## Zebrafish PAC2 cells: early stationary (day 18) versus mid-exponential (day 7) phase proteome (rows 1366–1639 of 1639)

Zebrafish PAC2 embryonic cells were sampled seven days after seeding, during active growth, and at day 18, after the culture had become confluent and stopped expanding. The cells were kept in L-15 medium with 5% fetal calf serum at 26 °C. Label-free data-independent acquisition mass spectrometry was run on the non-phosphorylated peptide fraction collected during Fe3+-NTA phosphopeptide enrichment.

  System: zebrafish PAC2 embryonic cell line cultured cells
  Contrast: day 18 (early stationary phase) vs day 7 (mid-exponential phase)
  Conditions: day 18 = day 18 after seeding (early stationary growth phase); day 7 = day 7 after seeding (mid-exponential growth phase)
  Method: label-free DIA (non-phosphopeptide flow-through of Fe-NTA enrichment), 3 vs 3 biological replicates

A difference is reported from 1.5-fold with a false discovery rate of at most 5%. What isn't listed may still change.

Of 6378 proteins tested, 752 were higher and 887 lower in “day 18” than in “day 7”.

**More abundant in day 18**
  cratb Carnitine O-acetyltransferase b [A3KPZ2]	1.6-fold
  si:ch211-198n5.11 methylcrotonoyl-CoA carboxylase [A9C3S0]	1.6-fold
  psma2a Proteasome subunit alpha type [Q4VBR8]	1.6-fold
  ston1 General transcription factor IIA, 1-like [F1R8F7]	1.6-fold
  clybl Citramalyl-CoA lyase, mitochondrial [Q1JPT8]	1.6-fold
  sult1st1 Cytosolic sulfotransferase 1 [Q6PH37]	1.6-fold
  ckap4 Cytoskeleton-associated protein 4 [Q6NW47]	1.6-fold
  A0A8M2B8M9	1.6-fold
  herc4 HECT and RLD domain-containing E3 ubiquitin protein ligase 4 [E7F700]	1.6-fold
  ugt5c3 UDP-glucuronosyltransferase [A3KPS8]	1.6-fold
  gpc5c Glypican-5 isoform X1 [A0A8M2BIT2]	1.6-fold
  A0A8M9PW37	1.6-fold
  prkd2 Serine/threonine-protein kinase [A0A8M9PLD4]	1.6-fold
  mios GATOR2 complex protein MIOS [Q802U2]	1.6-fold
  anxa11b Annexin [Q804G3]	1.6-fold
  A0A8M6Z8C5	1.6-fold
  twf1b Twinfilin-1 [Q6DKF4]	1.6-fold
  stag2a Cohesin subunit SA [A0A8M1NE13]	1.6-fold
  colgalt1 Procollagen galactosyltransferase 1 [A5PMF6]	1.6-fold
  xylt2 Xylosyltransferase 2 [B3DIV0]	1.6-fold
  scrn3 Secernin-3 [Q803W1]	1.6-fold
  map2k6 Dual specificity mitogen-activated protein kinase kinase 6 [Q9DGE0]	1.5-fold
  lamc1 Laminin subunit gamma-1 [Q1LVF0]	1.5-fold
  sh3glb1b Endophilin-B1 [A0A0R4IS36]	1.5-fold
  rtknb Rhotekin 2b [E7F528]	1.5-fold
  prkcaa Protein kinase C [A0A2R8QIY5]	1.5-fold
  sh3bgrl SH3 domain-binding glutamic acid-rich-like protein [Q7T2A8]	1.5-fold
  tfe3b Transcription factor E3b isoform X4 [A0A8M2BGM5]	1.5-fold
  hmgb1a High mobility group box 1a [Q6NX86]	1.5-fold
  naxe NAD(P)H-hydrate epimerase [Q6DHK1]	1.5-fold
  pdxka Pyridoxal kinase [A0A8M9QJU9]	1.5-fold
  nr2f2 COUP transcription factor 2 [Q91430]	1.5-fold
  lamtor3 Ragulator complex protein LAMTOR3 [B8JJN5]	1.5-fold
  cercam Cerebral endothelial cell adhesion molecule [E7F0F2]	1.5-fold
  mindy3 Ubiquitin carboxyl-terminal hydrolase MINDY-3 [A0AUR5]	1.5-fold
  ppcs Phosphopantothenate--cysteine ligase [Q1JPU8]	1.5-fold
  vapb VAMP (vesicle-associated membrane protein)-associated protein B and C [Q6P2B0]	1.5-fold
  phactr4b Phosphatase and actin regulator 4 [A0A8M2B4R2]	1.5-fold
  gusb Beta-glucuronidase [F1QGS9]	1.5-fold
  gpat3 Glycerol-3-phosphate acyltransferase 3 [Q6DG38]	1.5-fold
  lancl1 Glutathione S-transferase LANCL1 [Q90ZL2]	1.5-fold
  rnf170 E3 ubiquitin-protein ligase RNF170 [Q7SZN2]	1.5-fold
  npepps Aminopeptidase [A0A8M1NSE3]	1.5-fold
  agpat2 1-acyl-sn-glycerol-3-phosphate acyltransferase [A0JMM2]	1.5-fold
  pudp Pseudouridine-5'-phosphatase [Q503F9]	1.5-fold
  vps36 Vacuolar protein-sorting-associated protein 36 [Q7ZVK4]	1.5-fold
  si:ch211-132g1.3 Uncharacterized protein si:ch211-132g1.3 isoform X3 [A0A8M9QDC4]	1.5-fold
  nadk2 NAD kinase 2, mitochondrial [A0A0R4IKV3]	1.5-fold
  erp44 Endoplasmic reticulum protein 44 [Q6P3G9]	1.5-fold
  larp6a La ribonucleoprotein 6, translational regulator a [Q6PHD4]	1.5-fold
  sypl2b Synaptophysin-like protein 2b isoform X1 [A0A8M6Z851]	1.5-fold
  ganaba Neutral alpha-glucosidase AB [A0A8M3BA22]	1.5-fold
  sqor Sulfide:quinone oxidoreductase, mitochondrial [A0A8M9PYD6]	1.5-fold
  pdia3 Protein disulfide-isomerase [A0A8M1NXI0]	1.5-fold
  as3mt Arsenite methyltransferase [Q29R95]	1.5-fold
  mapre2 Microtubule-associated protein RP/EB family member 2 [A0A8M2BA49]	1.5-fold
  zgc:123305 Zgc:123305 [Q32LW1]	1.5-fold
  camk2b1 calcium/calmodulin-dependent protein kinase [A0A8M3AS35]	1.5-fold
  mtdha Metadherin a [A0A2R8QJH1]	1.5-fold
  cnn3b Calponin [Q32PU2]	1.5-fold
  camk2g1 calcium/calmodulin-dependent protein kinase [A0A8M2B379]	1.5-fold
  mroh1 Maestro heat-like repeat family member 1 [A0A8M6Z208]	1.5-fold
  aldh9a1b 4-trimethylaminobutyraldehyde dehydrogenase B [Q802W2]	1.5-fold
  dvl2 Dishevelled, dsh homolog 2 (Drosophila) [Q803Q5]	1.5-fold
  tmtc3 Protein O-mannosyl-transferase TMTC3 [E7FG92]	1.5-fold
  F1Q7I7 Metal transporter	1.5-fold
  bag1 BAG family molecular chaperone regulator 1 [A5PLC6]	1.5-fold
  snx1a Sorting nexin-1 [F1Q9I7]	1.5-fold
  edil3a EGF-like repeat and discoidin I-like domain-containing protein 3 isoform X1 [A0A0R4IMA9]	1.5-fold
  dag1 Dystroglycan 1 [F1QMH7]	1.5-fold
  nid1a Nidogen 1a [F1RAG3]	1.5-fold
  lmcd1 LIM and cysteine-rich domains 1 [E7FCK0]	1.5-fold
  glud1a Glutamate dehydrogenase 1, mitochondrial [Q6NZ29]	1.5-fold
  LOC103909810 von Willebrand factor A domain-containing protein 5A [A0A8M3ANV7]	1.5-fold
  acadvl Very long-chain specific acyl-CoA dehydrogenase, mitochondrial [Q7T2C2]	1.5-fold
  histh1l1 Histone H1 [Q568D0]	1.5-fold
  mapk14b Mitogen-activated protein kinase 14B [Q9DGE1]	1.5-fold
  si:ch211-285f17.1 Sickle tail protein homolog isoform X14 [A0A8M2B9H3]	1.5-fold
  nmt2 Glycylpeptide N-tetradecanoyltransferase 2 [A7YT82]	1.5-fold
  inpp4ab Inositol polyphosphate-4-phosphatase type I A [A0A8M6YZL6]	1.5-fold
  ptgfrna Prostaglandin F2 receptor inhibitor [F1QD15]	1.5-fold
  pdzd8 PDZ domain-containing 8 [E7F7C3]	1.5-fold

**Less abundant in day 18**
  utp20 Small subunit processome component 20 homolog [A0A0R4IQW7]	1.7-fold
  trip13 Pachytene checkpoint protein 2 homolog [Q6PH52]	1.7-fold
  st3gal5 Lactosylceramide alpha-2,3-sialyltransferase [A0JMC3]	1.7-fold
  si:dkey-33c12.4 Si:dkey-33c12.4 [B8A599]	1.7-fold
  mrpl18 Large ribosomal subunit protein uL18m [E9QDQ8]	1.6-fold
  aagab Alpha- and gamma-adaptin-binding protein p34 [Q6DH35]	1.6-fold
  adka Adenosine kinase [Q6P3J9]	1.6-fold
  cad Multifunctional protein CAD [U3JAV8]	1.6-fold
  ebna1bp2 EBNA1 binding protein 2-like [Q6DRD0]	1.6-fold
  rhoj Ras homolog family member J [Q5TZD5]	1.6-fold
  dclk2a Serine/threonine-protein kinase DCLK2 [A2A121]	1.6-fold
  dhx40 Probable ATP-dependent RNA helicase DHX40 [A0A8M9NYI7]	1.6-fold
  mrps18c Small ribosomal subunit protein bS18m [A4FVK9]	1.6-fold
  eif4g2a Eukaryotic translation initiation factor 4 gamma 2 [Q5KTT7]	1.6-fold
  mrpl2 Large ribosomal subunit protein uL2m [A0A8M1P304]	1.6-fold
  ftsj3 pre-rRNA processing protein FTSJ3 [A0A0R4IQB8]	1.6-fold
  wdr77 Methylosome protein WDR77 [Q7SZR9]	1.6-fold
  gtpbp4 Nucleolar GTP-binding protein 1 [Q7ZVR0]	1.6-fold
  rpp30 Ribonuclease P protein subunit p30 [Q5BJK2]	1.6-fold
  polr1a DNA-directed RNA polymerase subunit [A0A0R4I9V4]	1.6-fold
  supv3l1 ATP-dependent RNA helicase SUPV3L1, mitochondrial [A4IG62]	1.6-fold
  rnf181 E3 ubiquitin-protein ligase RNF181 [Q7ZW78]	1.6-fold
  smarca5 SWI/SNF-related matrix-associated actin-dependent regulator of chromatin subfamily A member 5 [B8A552]	1.6-fold
  pi4k2b Phosphatidylinositol 4-kinase type 2-beta [Q49GP5]	1.6-fold
  mrpl23 Large ribosomal subunit protein uL23m [Q6IQS9]	1.6-fold
  psmg2 Proteasome assembly chaperone 2 [Q1LXS2]	1.6-fold
  timm50 Mitochondrial import inner membrane translocase subunit TIM50 [Q6NWD4]	1.6-fold
  rnf214 RING finger protein 214 [A0A0R4IQ14]	1.6-fold
  tomm22 Mitochondrial import receptor subunit TOM22 homolog [Q6IQJ1]	1.6-fold
  dnajc17 DnaJ homolog subfamily C member 17 [Q7ZUU4]	1.6-fold
  mrpl4 Large ribosomal subunit protein uL4m [Q503X2]	1.6-fold
  polr1b DNA-directed RNA polymerase I subunit RPA2 [B8JKD7]	1.6-fold
  armc10 Armadillo repeat-containing 10 [A0A0R4IWE3]	1.6-fold
  supt16h FACT complex subunit [A5A4L9]	1.6-fold
  st3gal3a CMP-N-acetylneuraminate-beta-1,4-galactoside alpha-2,3-sialyltransferase [A0A8M9PLX6]	1.6-fold
  psmg1 Proteasome assembly chaperone 1 [Q6DG91]	1.6-fold
  rangap1a Ran GTPase-activating protein 1 [Q08BV5]	1.6-fold
  zgc:103438 Uncharacterized protein isoform X2 [F2Z4S8]	1.6-fold
  mrps10 Small ribosomal subunit protein uS10m [Q5SPH9]	1.6-fold
  raph1b Ras-associated and pleckstrin homology domains-containing protein 1b isoform 1 [A0A8M3AQ39]	1.6-fold
  eif2s1a Eukaryotic translation initiation factor 2 subunit 1 [Q7ZWD3]	1.6-fold
  gtpbp10 GTP-binding protein 10 [Q6DHF7]	1.6-fold
  sqstm1 Protein ref(2)P [F1Q5Z8]	1.6-fold
  hspb8 Heat shock protein beta-8 [Q6PFS1]	1.6-fold
  sipa1l3 Signal-induced proliferation-associated 1-like 3 [A0A8M2BKX6]	1.6-fold
  pdxdc1 Pyridoxal-dependent decarboxylase domain-containing protein 1 [A0A8M3AQS9]	1.6-fold
  mrps16 Small ribosomal subunit protein bS16m [Q5XJB4]	1.6-fold
  A0A8M9Q4D8	1.6-fold
  dnajc2 DnaJ homolog subfamily C member 2 [Q6NWJ4]	1.6-fold
  map7d1b MAP7 domain-containing protein 1b isoform X2 [A0A8M2BL12]	1.6-fold
  psph Phosphoserine phosphatase [Q498V7]	1.6-fold
  dpysl5a Collapsin response mediator protein 5.1 [Q52PJ7]	1.6-fold
  fam76b Protein FAM76B [Q6PBM7]	1.6-fold
  srgap2 SLIT-ROBO Rho GTPase-activating protein 2 [B0S6J3]	1.6-fold
  mkln1 Mkln1 protein [Q8AYJ5]	1.6-fold
  eif4e1c Eukaryotic translation initiation factor 4E family member 1c [A9JT06]	1.6-fold
  trmt61b tRNA (adenine(58)-N(1))-methyltransferase [X1WF30]	1.6-fold
  mtfmt Methionyl-tRNA formyltransferase, mitochondrial [A5PL71]	1.6-fold
  aaas Achalasia, adrenocortical insufficiency, alacrimia [Q6NW98]	1.6-fold
  tktb transketolase [Q6PHI8]	1.6-fold
  aacs Acetoacetyl-CoA synthetase [A3QK15]	1.6-fold
  ppp4r2b Serine/threonine-protein phosphatase 4 regulatory subunit 2-B [A1L1M4]	1.6-fold
  A0A8M3AJC2	1.6-fold
  mov10a RNA helicase [E7FAV9]	1.6-fold
  dtd2 D-aminoacyl-tRNA deacylase 2 [Q68EL2]	1.6-fold
  hspa4l Heat shock 70 kDa protein 4L [X1WBR5]	1.6-fold
  ano5b Anoctamin [A0A8M3BB15]	1.6-fold
  zgc:174863 Uncharacterized protein isoform X1 [A0A0R4IAN7]	1.6-fold
  etf1b Eukaryotic peptide chain release factor subunit 1 [Q803E5]	1.6-fold
  phax Phosphorylated adapter RNA export protein [Q68EH5]	1.6-fold
  mrpl3 Large ribosomal subunit protein uL3m [A0A0R4IY00]	1.6-fold
  mrps35 Small ribosomal subunit protein mS35 [Q498P2]	1.6-fold
  lrrfip2 Leucine-rich repeat flightless-interacting protein 2 [A0A0R4IMS4]	1.6-fold
  eif5 Eukaryotic translation initiation factor 5 [Q7ZWA9]	1.6-fold
  xpot Exportin-T [Q5SPJ8]	1.6-fold
  mdn1 Midasin [A0A8M1RP38]	1.6-fold
  polr1e DNA-directed RNA polymerase I subunit RPA49 [Q501W9]	1.6-fold
  vbp1 Prefoldin subunit 3 [Q503D5]	1.6-fold
  srprb Signal recognition particle receptor subunit beta [Q6DGW3]	1.6-fold
  ENSBTAP00000018574	1.6-fold
  zc3h15 Zinc finger CCCH domain-containing protein 15 [Q803J8]	1.6-fold
  ubac2 Zgc:158645 [A1L247]	1.6-fold
  exosc6 Exosome complex component MTR3 [Q6P0I8]	1.6-fold
  kat7b Histone acetyltransferase [Q7ZW29]	1.6-fold
  cmss1 Protein CMSS1 [Q5XJK9]	1.6-fold
  dtd1 D-aminoacyl-tRNA deacylase 1 [F1QGC8]	1.6-fold
  ttc4 Tetratricopeptide repeat domain 4 [Q6IQE3]	1.6-fold
  dtymk Thymidylate kinase [Q3B752]	1.6-fold
  ENSBTAP00000000673	1.6-fold
  asns Asparagine synthetase [glutamine-hydrolyzing] [A3KQK2]	1.6-fold
  rcor1 REST corepressor 1 [A1L228]	1.6-fold
  eif1axb Eukaryotic translation initiation factor 4C [Q4V9N9]	1.6-fold
  ppil3 Peptidyl-prolyl cis-trans isomerase [Q6IQL3]	1.6-fold
  pmpca Mitochondrial-processing peptidase subunit alpha [Q5U3T6]	1.6-fold
  tbcb Tbcb protein [Q803K6]	1.6-fold
  nkrf NF-kappa-B-repressing factor [A0A0R4IUL8]	1.6-fold
  nrd1a Nardilysin [B0S6B9]	1.6-fold
  rab32a Ras-related protein Rab [Q7ZW88]	1.6-fold
  mipepa Mitochondrial intermediate peptidase [A0A8M1Q297]	1.6-fold
  sdf2 Stromal cell-derived factor 2 [Q7SXI7]	1.6-fold
  ccn2a CCN family member 2 [Q5RI33]	1.6-fold
  gatad2ab GATA zinc finger domain containing 2Ab isoform X1 [A0A0R4IN87]	1.6-fold
  nob1 RNA-binding protein NOB1 [I3ISV3]	1.6-fold
  pcsk9 Proprotein convertase subtilisin/kexin type 9 [E7F2J6]	1.6-fold
  zgc:55781 UPF0415 protein C7orf25 homolog [Q803H0]	1.6-fold
  gtf2h3 General transcription factor IIH subunit 3 [A5WWE3]	1.6-fold
  dhcr24 Delta(24)-sterol reductase [Q5PRC9]	1.6-fold
  ammecr1 AMME syndrome candidate gene 1 protein [Q6PH60]	1.6-fold
  usp4 Ubiquitin carboxyl-terminal hydrolase 4 [E7EZD6]	1.6-fold
  polr2h DNA-directed RNA polymerases I, II, and III subunit RPABC3 [Q568H8]	1.6-fold
  orc1 Origin recognition complex subunit 1 [A0A8M9PM45]	1.6-fold
  tcea1 Transcription elongation factor [Q7T3C1]	1.6-fold
  degs1 Sphingolipid delta(4)-desaturase DES1 [Q7T3B5]	1.6-fold
  agfg1b Arf-GAP domain and FG repeat-containing protein 1b isoform X1 [A0A8M2BAC3]	1.6-fold
  pitpnaa Phosphatidylinositol transfer protein alpha isoform [Q803U3]	1.6-fold
  adob 2-aminoethanethiol (Cysteamine) dioxygenase B [Q6P0S8]	1.6-fold
  timm22 Mitochondrial import inner membrane translocase subunit TIM22 [E7FA60]	1.6-fold
  morc2 ATPase MORC2 [Q68EG7]	1.6-fold
  gadd45gip1 Large ribosomal subunit protein mL64 [A0A8M1PVC0]	1.6-fold
  bcar1 Breast cancer anti-estrogen resistance protein 1 [A0A2R8Q9D0]	1.6-fold
  wrn DNA 3'-5' helicase [A0A0R4IT14]	1.6-fold
  micall2b MICAL-like protein 1 [F1QAZ3]	1.6-fold
  ola1 Obg-like ATPase 1 [Q7ZU42]	1.6-fold
  arhgef28a Rho guanine nucleotide exchange factor 28 isoform X2 [A0A8M3ASG5]	1.6-fold
  c1qbp Complement component 1 Q subcomponent-binding protein, mitochondrial [F1R3F7]	1.6-fold
  si:dkey-16m19.1 Uncharacterized protein cusr [A0A8M1PV78]	1.6-fold
  hars Histidine--tRNA ligase [E9QI36]	1.6-fold
  ddx24 ATP-dependent RNA helicase [A0A8M1RMN7]	1.6-fold
  nudc Nuclear migration protein nudC [Q7ZVD2]	1.5-fold
  pdlim5b PDZ and LIM domain protein 5b isoform 2 [Q7ZVC1]	1.5-fold
  ddc Aromatic-L-amino-acid decarboxylase [Q7SZR0]	1.5-fold
  acoxl Acyl-coenzyme A oxidase [A0A8N7T877]	1.5-fold
  kin DNA/RNA-binding protein KIN17 [Q32LS2]	1.5-fold
  ddx31 ATP-dependent RNA helicase [A2BFD2]	1.5-fold
  pctp Phosphatidylcholine transfer protein [B3DIL4]	1.5-fold
  efnb2a Ephrin-B2a [O73874]	1.5-fold
  ctu2 Cytoplasmic tRNA 2-thiolation protein 2 [Q6DC53]	1.5-fold
  umps Uridine 5'-monophosphate synthase [B8JLL1]	1.5-fold
  dmxl2 DmX-like protein 2 [U5U756]	1.5-fold
  nop53 Ribosome biogenesis protein NOP53 [Q32LR6]	1.5-fold
  samd4a Protein Smaug homolog 1 [A0A8M3AU41]	1.5-fold
  mta3 Metastasis-associated protein MTA3 isoform X2 [A0A8M9QE16]	1.5-fold
  pbdc1 Polysaccharide biosynthesis domain-containing 1 [Q6DH77]	1.5-fold
  mrps22 28S ribosomal protein S22, mitochondrial [A5PLF9]	1.5-fold
  pa2g4a Novel protein similar to human proliferation-associated 2G4 protein (PA2G4) [Q8AW82]	1.5-fold
  foxk2b Forkhead box protein K2 [E7FFM9]	1.5-fold
  rhot1a Mitochondrial Rho GTPase 1-A [Q6NVC5]	1.5-fold
  rsl1d1 Ribosomal L1 domain-containing protein 1 [F1R8M8]	1.5-fold
  ebp 3-beta-hydroxysteroid-Delta(8), Delta(7)-isomerase [Q6DG98]	1.5-fold
  ddx3xa RNA helicase [A0A8M9PS93]	1.5-fold
  larp4aa La ribonucleoprotein 4Aa [E9QDP4]	1.5-fold
  ranbp1 Ran-specific GTPase-activating protein [Q6NWK3]	1.5-fold
  ccdc47 PAT complex subunit CCDC47 [Q66I12]	1.5-fold
  eif3m Eukaryotic translation initiation factor 3 subunit M [Q7T3B0]	1.5-fold
  crybg1a Crystallin beta-gamma domain-containing 1a [F1QAH5]	1.5-fold
  ssb Lupus La protein [Q7ZTI0]	1.5-fold
  mettl1 tRNA (guanine-N(7)-)-methyltransferase [Q5XJ57]	1.5-fold
  tnpo2b Transportin-2 [A0A8M9PNK8]	1.5-fold
  A0A8M3ATA5	1.5-fold
  ncl Nucleolin [B8JLQ3]	1.5-fold
  cc2d1b Coiled-coil and C2 domain-containing protein 1B [A0A0R4ILN1]	1.5-fold
  sgtb Small glutamine-rich tetratricopeptide repeat-containing protein beta isoform X1 [A0A8M3AWM6]	1.5-fold
  mtmr2 Phosphatidylinositol-3,5-bisphosphate 3-phosphatase MTMR2 [A0JMK5]	1.5-fold
  sema6d Semaphorin-6D isoform X3 [A0A8M2BKW9]	1.5-fold
  ndufb5 NADH dehydrogenase [ubiquinone] 1 beta subcomplex subunit 5, mitochondrial [A8E5B7]	1.5-fold
  bxdc2 Ribosome biogenesis protein BRX1 homolog [A0A0R4IBJ2]	1.5-fold
  farsb Phenylalanine--tRNA ligase beta subunit [Q5RKM6]	1.5-fold
  mrpl22 Large ribosomal subunit protein uL22m [B0JZC1]	1.5-fold
  mrps34 28S ribosomal protein S34, mitochondrial [F1QEG6]	1.5-fold
  cdc37 Hsp90 co-chaperone Cdc37 [Q7ZV56]	1.5-fold
  nup43 Nucleoporin 43 [Q6NYF4]	1.5-fold
  oxa1l Mitochondrial inner membrane protein OXA1L [F1QFT8]	1.5-fold
  aqr RNA helicase aquarius [B1H1M2]	1.5-fold
  efhd2 EF-hand domain family, member D2 [Q1LVD7]	1.5-fold
  exosc9 Exosome complex component RRP45 [Q5XJQ5]	1.5-fold
  cbfb Core-binding factor subunit beta [A0A140LGT1]	1.5-fold
  si:dkey-122a22.2 Si:dkey-122a22.2 [F8W4T1]	1.5-fold
  grk4 G protein-coupled receptor kinase [Q08CJ6]	1.5-fold
  A0A8M9QAR3	1.5-fold
  thumpd3 THUMP domain-containing protein 3 [A3KP95]	1.5-fold
  akap1b A kinase (PRKA) anchor protein 1b [F1RBY1]	1.5-fold
  pisd Phosphatidylserine decarboxylase proenzyme, mitochondrial [A0A8M6YY80]	1.5-fold
  g3bp2b Uncharacterized protein LOC406683 [Q4V942]	1.5-fold
  A0A8M2BGS3	1.5-fold
  fam136a Protein FAM136A [Q6PBU0]	1.5-fold
  tubb1 Tubulin beta chain [E7FC32]	1.5-fold
  rpl7l1 Ribosomal protein L7-like 1 [Q6PFJ0]	1.5-fold
  ppan Peter pan homolog (Drosophila) [Q7ZVK7]	1.5-fold
  nudcd3 NudC domain-containing protein 3 [Q6NZR9]	1.5-fold
  chd4a Chromodomain-helicase-DNA-binding protein 4a isoform X2 [A0A8M2B5Z8]	1.5-fold
  clip2 CAP-GLY domain-containing linker protein 2 [A0A8M2BJA6]	1.5-fold
  tomm40l Mitochondrial import receptor subunit TOM40B [Q6NWH3]	1.5-fold